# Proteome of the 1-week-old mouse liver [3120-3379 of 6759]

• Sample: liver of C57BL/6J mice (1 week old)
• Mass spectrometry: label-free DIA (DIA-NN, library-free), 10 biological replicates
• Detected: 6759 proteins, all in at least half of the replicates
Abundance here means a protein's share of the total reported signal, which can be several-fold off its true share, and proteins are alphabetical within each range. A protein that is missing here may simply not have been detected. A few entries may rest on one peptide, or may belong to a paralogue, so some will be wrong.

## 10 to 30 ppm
{"gene": "Abca8b", "protein name": "ABC-type organic anion transporter ABCA8B"}
{"gene": "Abcb10", "protein name": "ATP-binding cassette sub-family B member 10, mitochondrial"}
{"gene": "Abhd6", "protein name": "Monoacylglycerol lipase ABHD6"}
{"gene": "Ablim1", "protein name": "Actin-binding LIM protein 1"}
{"gene": "Acsl4", "protein name": "Long-chain-fatty-acid--CoA ligase 4"}
{"gene": "Aif1", "protein name": "Allograft inflammatory factor 1"}
{"gene": "Ank2", "protein name": "Ankyrin-2"}
{"gene": "Appl1", "protein name": "DCC-interacting protein 13-alpha"}
{"gene": "Arap1", "protein name": "Arf-GAP with Rho-GAP domain, ANK repeat and PH domain-containing protein 1"}
{"gene": "Arfgap1", "protein name": "ADP-ribosylation factor GTPase-activating protein 1"}
{"gene": "Arfgef2", "protein name": "Brefeldin A-inhibited guanine nucleotide-exchange protein 2"}
{"gene": "Arglu1", "protein name": "Arginine and glutamate-rich protein 1"}
{"gene": "Arhgap17", "protein name": "Rho GTPase-activating protein 17"}
{"gene": "Arpin", "protein name": "Arpin"}
{"gene": "Arrb1", "protein name": "Beta-arrestin-1"}
{"gene": "Aspa", "protein name": "Aspartoacylase"}
{"gene": "Atp11c", "protein name": "Phospholipid-transporting ATPase 11C"}
{"gene": "Atp6v0c", "protein name": "V-type proton ATPase 16 kDa proteolipid subunit c"}
{"gene": "Aup1", "protein name": "Lipid droplet-regulating VLDL assembly factor AUP1"}
{"gene": "Babam1", "protein name": "BRISC and BRCA1-A complex member 1"}
{"gene": "Baiap2", "protein name": "BAR/IMD domain-containing adapter protein 2"}
{"gene": "Baiap2l1", "protein name": "BAR/IMD domain-containing adapter protein 2-like 1"}
{"gene": "Bak1", "protein name": "Bcl-2 homologous antagonist/killer"}
{"gene": "Basp1", "protein name": "Brain acid soluble protein 1"}
{"gene": "Baz1b", "protein name": "Tyrosine-protein kinase BAZ1B"}
{"gene": "Bin2", "protein name": "Bridging integrator 2"}
{"gene": "Bola3", "protein name": "BolA-like protein 3"}
{"gene": "Bpifa3", "protein name": "BPI fold-containing family A member 3"}
{"gene": "Bri3bp", "protein name": "BRI3-binding protein"}
{"gene": "Bst2", "protein name": "Bone marrow stromal antigen 2"}
{"gene": "Bud31", "protein name": "Protein BUD31 homolog"}
{"gene": "Cand2", "protein name": "Cullin-associated NEDD8-dissociated protein 2"}
{"gene": "Cbfb", "protein name": "Core-binding factor subunit beta"}
{"gene": "Ccdc144b", "protein name": "Coiled-coil domain-containing 144B"}
{"gene": "Ccdc51", "protein name": "Mitochondrial potassium channel"}
{"gene": "Cd63", "protein name": "CD63 antigen"}
{"gene": "Cdc42bpa", "protein name": "Serine/threonine-protein kinase MRCK alpha"}
{"gene": "Cdk1", "protein name": "Cyclin-dependent kinase 1"}
{"gene": "Cdkn1c", "protein name": "Cyclin-dependent kinase inhibitor 1C"}
{"gene": "Ces1f", "protein name": "Carboxylesterase 1F"}
{"gene": "Cherp", "protein name": "Calcium homeostasis endoplasmic reticulum protein"}
{"gene": "Chmp5", "protein name": "Charged multivesicular body protein 5"}
{"gene": "Chordc1", "protein name": "Cysteine and histidine-rich domain-containing protein 1"}
{"gene": "Ciao2b", "protein name": "Cytosolic iron-sulfur assembly component 2B"}
{"gene": "Clns1a", "protein name": "Methylosome subunit pICln"}
{"gene": "Clpb", "protein name": "Mitochondrial disaggregase"}
{"gene": "Cnot1", "protein name": "CCR4-NOT transcription complex subunit 1"}
{"gene": "Cnot3", "protein name": "CCR4-NOT transcription complex subunit 3"}
{"gene": "Cog6", "protein name": "Conserved oligomeric Golgi complex subunit 6"}
{"gene": "Col4a2", "protein name": "Collagen alpha-2(IV) chain"}
{"gene": "Commd3", "protein name": "COMM domain-containing protein 3"}
{"gene": "Commd6", "protein name": "COMM domain-containing protein 6"}
{"gene": "Copz2", "protein name": "Coatomer subunit zeta-2"}
{"gene": "Cox16", "protein name": "Cytochrome c oxidase assembly protein COX16 homolog, mitochondrial"}
{"gene": "Cpsf3", "protein name": "Cleavage and polyadenylation specificity factor subunit 3"}
{"gene": "Csf1r", "protein name": "Macrophage colony-stimulating factor 1 receptor"}
{"gene": "Csnk1d", "protein name": "Casein kinase I isoform delta"}
{"gene": "Csnk2a2", "protein name": "Casein kinase II subunit alpha'"}
{"gene": "Csrp2", "protein name": "Cysteine and glycine-rich protein 2"}
{"gene": "Cstf3", "protein name": "Cleavage stimulation factor subunit 3"}
{"gene": "Ctsk", "protein name": "Cathepsin K"}
{"gene": "Cul3", "protein name": "Cullin-3"}
{"gene": "Cyba", "protein name": "Cytochrome b-245 light chain"}
{"gene": "Cygb", "protein name": "Cytoglobin"}
{"gene": "Cyp20a1", "protein name": "Cytochrome P450 20A1"}
{"gene": "Cyp4b1", "protein name": "Cytochrome P450 4B1"}
{"gene": "Dag1", "protein name": "Dystroglycan 1"}
{"gene": "Dipk2a", "protein name": "Divergent protein kinase domain 2A"}
{"gene": "Dis3", "protein name": "Exosome complex exonuclease RRP44"}
{"gene": "Dynlt3", "protein name": "Dynein light chain Tctex-type 3"}
{"gene": "Ecm1", "protein name": "Extracellular matrix protein 1"}
{"gene": "Eef1e1", "protein name": "Eukaryotic translation elongation factor 1 epsilon-1"}
{"gene": "Elp2", "protein name": "Elongator complex protein 2"}
{"gene": "Emc10", "protein name": "ER membrane protein complex subunit 10"}
{"gene": "Emc3", "protein name": "ER membrane protein complex subunit 3"}
{"gene": "Enpp3", "protein name": "Ectonucleotide pyrophosphatase/phosphodiesterase family member 3"}
{"gene": "Erg28", "protein name": "Ergosterol biosynthetic protein 28 homolog"}
{"gene": "Erlin1", "protein name": "Erlin-1"}
{"gene": "Exoc7", "protein name": "Exocyst complex component 7"}
{"gene": "Exosc7", "protein name": "Exosome complex exonuclease RRP42"}
{"gene": "Exosc9", "protein name": "Exosome complex component RRP45"}
{"gene": "F11", "protein name": "Coagulation factor XI"}
{"gene": "Fam50a", "protein name": "Protein FAM50A"}
{"gene": "Fbn2", "protein name": "Fibrillin-2"}
{"gene": "Fbxo22", "protein name": "F-box only protein 22"}
{"gene": "Fcho2", "protein name": "F-BAR domain only protein 2"}
{"gene": "Fetub", "protein name": "Fetuin-B"}
{"gene": "Fip1l1", "protein name": "Pre-mRNA 3'-end-processing factor FIP1"}
{"gene": "Flad1", "protein name": "FAD synthase"}
{"gene": "Flot1", "protein name": "Flotillin-1"}
{"gene": "Fmo3", "protein name": "Flavin-containing monooxygenase 3"}
{"gene": "Fnta", "protein name": "Protein farnesyltransferase/geranylgeranyltransferase type-1 subunit alpha"}
{"gene": "Frk", "protein name": "Tyrosine-protein kinase FRK"}
{"gene": "FRRS1", "protein name": "Ferric-chelate reductase 1"}
{"gene": "Gapvd1", "protein name": "GTPase-activating protein and VPS9 domain-containing protein 1"}
{"gene": "Gatad2a", "protein name": "Transcriptional repressor p66 alpha"}
{"gene": "Gbf1", "protein name": "Golgi-specific brefeldin A-resistance guanine nucleotide exchange factor 1"}
{"gene": "Gbp2", "protein name": "Guanylate-binding protein 2"}
{"gene": "Gbp6", "protein name": "Guanylate-binding protein 6"}
{"gene": "Get4", "protein name": "Golgi to ER traffic protein 4 homolog"}
{"gene": "Golga5", "protein name": "Golgin subfamily A member 5"}
{"gene": "Golgb1", "protein name": "Golgi autoantigen, golgin subfamily b, macrogolgin 1"}
{"gene": "Gosr2", "protein name": "Golgi SNAP receptor complex member 2"}
{"gene": "Gpaa1", "protein name": "GPI-anchor transamidase component GPAA1"}
{"gene": "Gsk3b", "protein name": "Glycogen synthase kinase-3 beta"}
{"gene": "Gtf2b", "protein name": "Transcription initiation factor IIB"}
{"gene": "Gucy1b1", "protein name": "Guanylate cyclase soluble subunit beta-1"}
{"gene": "Guf1", "protein name": "Translation factor Guf1, mitochondrial"}
{"gene": "Habp2", "protein name": "Factor VII-activating protease"}
{"gene": "Hax1", "protein name": "HCLS1-associated protein X-1"}
{"gene": "Hccs", "protein name": "Holocytochrome c-type synthase"}
{"gene": "Hdac6", "protein name": "Protein deacetylase HDAC6"}
{"gene": "Hectd1", "protein name": "E3 ubiquitin-protein ligase HECTD1"}
{"gene": "Hmgcr", "protein name": "3-hydroxy-3-methylglutaryl-coenzyme A reductase"}
{"gene": "Hmgn2", "protein name": "Non-histone chromosomal protein HMG-17"}
{"gene": "Hnf4a", "protein name": "Hepatocyte nuclear factor 4-alpha"}
{"gene": "Hs1bp3", "protein name": "HCLS1-binding protein 3"}
{"gene": "Hspa13", "protein name": "Heat shock 70 kDa protein 13"}
{"gene": "Hspa14", "protein name": "Heat shock 70 kDa protein 14"}
{"gene": "Hspa1a", "protein name": "Heat shock 70 kDa protein 1A"}
{"gene": "Hspb8", "protein name": "Heat shock protein beta-8"}
{"gene": "Htt", "protein name": "Huntingtin"}
{"gene": "Ifih1", "protein name": "Interferon-induced helicase C domain-containing protein 1"}
{"gene": "Il1rn", "protein name": "Interleukin-1 receptor antagonist protein"}
{"gene": "Ipo4", "protein name": "Importin-4"}
{"gene": "Ipo9", "protein name": "Importin-9"}
{"gene": "Itpr1", "protein name": "Inositol 1,4,5-trisphosphate-gated calcium channel ITPR1"}
{"gene": "Jak1", "protein name": "Tyrosine-protein kinase JAK1"}
{"gene": "Kif1b", "protein name": "Kinesin-like protein KIF1B"}
{"gene": "Lancl1", "protein name": "Glutathione S-transferase LANCL1"}
{"gene": "Lars2", "protein name": "Probable leucine--tRNA ligase, mitochondrial"}
{"gene": "Lcat", "protein name": "Phosphatidylcholine-sterol acyltransferase"}
{"gene": "Lrrc38", "protein name": "Leucine-rich repeat-containing protein 38"}
{"gene": "Lrrk2", "protein name": "Leucine-rich repeat serine/threonine-protein kinase 2"}
{"gene": "Lsm14a", "protein name": "Protein LSM14 homolog A"}
{"gene": "Ltn1", "protein name": "E3 ubiquitin-protein ligase listerin"}
{"gene": "Marchf5", "protein name": "E3 ubiquitin-protein ligase MARCHF5"}
{"gene": "Marco", "protein name": "Macrophage receptor MARCO"}
{"gene": "Mcrip1", "protein name": "Mapk-regulated corepressor-interacting protein 1"}
{"gene": "Mgat1", "protein name": "Alpha-1,3-mannosyl-glycoprotein 2-beta-N-acetylglucosaminyltransferase"}
{"gene": "Mmab", "protein name": "Corrinoid adenosyltransferase MMAB"}
{"gene": "Mms19", "protein name": "MMS19 nucleotide excision repair protein homolog"}
{"gene": "Mospd2", "protein name": "Motile sperm domain-containing protein 2"}
{"gene": "Mrpl1", "protein name": "Large ribosomal subunit protein uL1m"}
{"gene": "Mrps2", "protein name": "Small ribosomal subunit protein uS2m"}
{"gene": "Mrps21", "protein name": "Small ribosomal subunit protein bS21m"}
{"gene": "Mrto4", "protein name": "mRNA turnover protein 4 homolog"}
{"gene": "Msh6", "protein name": "DNA mismatch repair protein Msh6"}
{"gene": "Mtfp1", "protein name": "Mitochondrial fission process protein 1"}
{"gene": "Mtnd5", "protein name": "NADH-ubiquinone oxidoreductase chain 5"}
{"gene": "Nags", "protein name": "N-acetylglutamate synthase, mitochondrial"}
{"gene": "Nat2", "protein name": "Arylamine N-acetyltransferase 2"}
{"gene": "Ncbp1", "protein name": "Nuclear cap-binding protein subunit 1"}
{"gene": "Ncbp2", "protein name": "Nuclear cap-binding protein subunit 2"}
{"gene": "Nlrx1", "protein name": "NLR family member X1"}
{"gene": "Nr3c1", "protein name": "Glucocorticoid receptor"}
{"gene": "Nudcd1", "protein name": "NudC domain-containing protein 1"}
{"gene": "Nudt14", "protein name": "Uridine diphosphate glucose pyrophosphatase NUDT14"}
{"gene": "Nup214", "protein name": "Nuclear pore complex protein Nup214"}
{"gene": "Nup50", "protein name": "Nuclear pore complex protein Nup50"}
{"gene": "Nxf1", "protein name": "Nuclear RNA export factor 1"}
{"gene": "Otulin", "protein name": "Ubiquitin thioesterase otulin"}
{"gene": "Pald1", "protein name": "Paladin"}
{"gene": "Pam16", "protein name": "Mitochondrial import inner membrane translocase subunit TIM16"}
{"gene": "Pcmtd1", "protein name": "Protein-L-isoaspartate O-methyltransferase domain-containing protein 1"}
{"gene": "Pex11a", "protein name": "Peroxisomal membrane protein 11A"}
{"gene": "Pex6", "protein name": "Peroxisomal ATPase PEX6"}
{"gene": "Pfkfb1", "protein name": "6-phosphofructo-2-kinase/fructose-2,6-bisphosphatase 1"}
{"gene": "Pgpep1", "protein name": "Pyroglutamyl-peptidase 1"}
{"gene": "Pik3ap1", "protein name": "Phosphoinositide 3-kinase adapter protein 1"}
{"gene": "Pkn1", "protein name": "Serine/threonine-protein kinase N1"}
{"gene": "Plod1", "protein name": "Procollagen-lysine,2-oxoglutarate 5-dioxygenase 1"}
{"gene": "Plrg1", "protein name": "Pleiotropic regulator 1"}
{"gene": "Pmvk", "protein name": "Phosphomevalonate kinase"}
{"gene": "Pofut1", "protein name": "GDP-fucose protein O-fucosyltransferase 1"}
{"gene": "Postn", "protein name": "Periostin"}
{"gene": "Ppig", "protein name": "Peptidyl-prolyl cis-trans isomerase G"}
{"gene": "Ppm1f", "protein name": "Protein phosphatase 1F"}
{"gene": "Ppp4c", "protein name": "Serine/threonine-protein phosphatase 4 catalytic subunit"}
{"gene": "Ppp6r1", "protein name": "Serine/threonine-protein phosphatase 6 regulatory subunit 1"}
{"gene": "Prpf38a", "protein name": "Pre-mRNA-splicing factor 38A"}
{"gene": "Prxl2b", "protein name": "Prostamide/prostaglandin F synthase"}
{"gene": "Ptk2", "protein name": "Focal adhesion kinase 1"}
{"gene": "Ptp4a1", "protein name": "Protein tyrosine phosphatase type IVA 1"}
{"gene": "Ptpn9", "protein name": "Tyrosine-protein phosphatase non-receptor type 9"}
{"gene": "Pum1", "protein name": "Pumilio homolog 1"}
{"gene": "Rab22a", "protein name": "Ras-related protein Rab-22A"}
{"gene": "Rab33b", "protein name": "Ras-related protein Rab-33B"}
{"gene": "Rab3d", "protein name": "Ras-related protein Rab-3D"}
{"gene": "Rab8b", "protein name": "Ras-related protein Rab-8B"}
{"gene": "Rad23a", "protein name": "UV excision repair protein RAD23 homolog A"}
{"gene": "Rarres2", "protein name": "Retinoic acid receptor responder protein 2"}
{"gene": "Raver1", "protein name": "Ribonucleoprotein PTB-binding 1"}
{"gene": "Rbm10", "protein name": "RNA-binding protein 10"}
{"gene": "Rbm4", "protein name": "RNA-binding protein 4"}
{"gene": "Rela", "protein name": "Transcription factor p65"}
{"gene": "Renbp", "protein name": "N-acylglucosamine 2-epimerase"}
{"gene": "Rnf7", "protein name": "RING-box protein 2"}
{"gene": "Rnft2", "protein name": "RING finger and transmembrane domain-containing protein 2"}
{"gene": "Rtn4ip1", "protein name": "NAD(P)H oxidoreductase RTN4IP1, mitochondrial"}
{"gene": "Rwdd1", "protein name": "RWD domain-containing protein 1"}
{"gene": "Sc5d", "protein name": "Lathosterol oxidase"}
{"gene": "Scyl2", "protein name": "SCY1-like protein 2"}
{"gene": "Sec24b", "protein name": "Sec24-related gene family, member B (S. cerevisiae)"}
{"gene": "Selenoh", "protein name": "Selenoprotein H"}
{"gene": "Septin4", "protein name": "Septin-4"}
{"gene": "Sh3bp1", "protein name": "SH3 domain-binding protein 1"}
{"gene": "Sil1", "protein name": "Nucleotide exchange factor SIL1"}
{"gene": "Sirpa", "protein name": "Tyrosine-protein phosphatase non-receptor type substrate 1"}
{"gene": "Sirt5", "protein name": "NAD-dependent protein deacylase sirtuin-5, mitochondrial"}
{"gene": "Slc13a3", "protein name": "Na(+)/dicarboxylate cotransporter 3"}
{"gene": "Slc23a1", "protein name": "Solute carrier family 23 member 1"}
{"gene": "Slc25a24", "protein name": "Mitochondrial adenyl nucleotide antiporter SLC25A24"}
{"gene": "Slc4a4", "protein name": "Electrogenic sodium bicarbonate cotransporter 1"}
{"gene": "Smarce1", "protein name": "SWI/SNF-related matrix-associated actin-dependent regulator of chromatin subfamily E member 1"}
{"gene": "Snrpb2", "protein name": "U2 small nuclear ribonucleoprotein B''"}
{"gene": "Snx27", "protein name": "Sorting nexin-27"}
{"gene": "Soat1", "protein name": "Sterol O-acyltransferase 1"}
{"gene": "Sod3", "protein name": "Extracellular superoxide dismutase [Cu-Zn]"}
{"gene": "Sptlc2", "protein name": "Serine palmitoyltransferase 2"}
{"gene": "Ssu72", "protein name": "RNA polymerase II subunit A C-terminal domain phosphatase SSU72"}
{"gene": "Stk24", "protein name": "Serine/threonine-protein kinase 24"}
{"gene": "Stk26", "protein name": "Serine/threonine-protein kinase 26"}
{"gene": "Stx5", "protein name": "Syntaxin-5"}
{"gene": "Stxbp3", "protein name": "Syntaxin-binding protein 3"}
{"gene": "Sumf2", "protein name": "Inactive C-alpha-formylglycine-generating enzyme 2"}
{"gene": "Syne2", "protein name": "Nesprin-2"}
{"gene": "Taf15", "protein name": "TAF15 RNA polymerase II, TATA box binding protein (TBP)-associated factor"}
{"gene": "Tapt1", "protein name": "Transmembrane anterior posterior transformation protein 1"}
{"gene": "Tars2", "protein name": "Threonine--tRNA ligase, mitochondrial"}
{"gene": "Thoc1", "protein name": "THO complex subunit 1"}
{"gene": "Thoc2", "protein name": "THO complex subunit 2"}
{"gene": "Thtpa", "protein name": "Thiamine-triphosphatase"}
{"gene": "Thumpd1", "protein name": "THUMP domain-containing protein 1"}
{"gene": "Timm21", "protein name": "Mitochondrial import inner membrane translocase subunit Tim21"}
{"gene": "Tm9sf1", "protein name": "Transmembrane 9 superfamily member 1"}
{"gene": "Tnc", "protein name": "Tenascin"}
{"gene": "Tollip", "protein name": "Toll-interacting protein"}
{"gene": "Tom1", "protein name": "Target of Myb1 membrane trafficking protein"}
{"gene": "Tomm34", "protein name": "Mitochondrial import receptor subunit TOM34"}
{"gene": "Trappc4", "protein name": "Trafficking protein particle complex subunit 4"}
{"gene": "Trip11", "protein name": "Thyroid hormone receptor interactor 11"}
{"gene": "Tsc22d4", "protein name": "TSC22 domain family protein 4"}
{"gene": "Tsnax", "protein name": "Translin-associated protein X"}
{"gene": "Tyms", "protein name": "Thymidylate synthase"}
{"gene": "Ube2r2", "protein name": "Ubiquitin-conjugating enzyme E2 R2"}
{"gene": "Ube2v1", "protein name": "Ubiquitin-conjugating enzyme E2 variant 1"}
{"gene": "Unc119b", "protein name": "Protein unc-119 homolog B"}
{"gene": "Uqcc2", "protein name": "Ubiquinol-cytochrome c reductase complex assembly factor 2"}
{"gene": "Usp39", "protein name": "Ubiquitin carboxyl-terminal hydrolase 39"}
{"gene": "Usp47", "protein name": "Ubiquitin carboxyl-terminal hydrolase 47"}
{"gene": "Vps16", "protein name": "Vacuolar protein sorting-associated protein 16 homolog"}
{"gene": "Vsig4", "protein name": "V-set and immunoglobulin domain-containing 4"}
{"gene": "Vti1b", "protein name": "Vesicle transport through interaction with t-SNAREs homolog 1B"}
{"gene": "Wdr11", "protein name": "WD repeat-containing protein 11"}
{"gene": "Wdr26", "protein name": "WD repeat-containing protein 26"}
{"gene": "Wdr82", "protein name": "WD repeat-containing protein 82"}
{"gene": "Xrcc6", "protein name": "X-ray repair cross-complementing protein 6"}
{"gene": "Zfp334", "protein name": "Zinc finger protein 334"}
{"gene": "Znrd2", "protein name": "Protein ZNRD2"}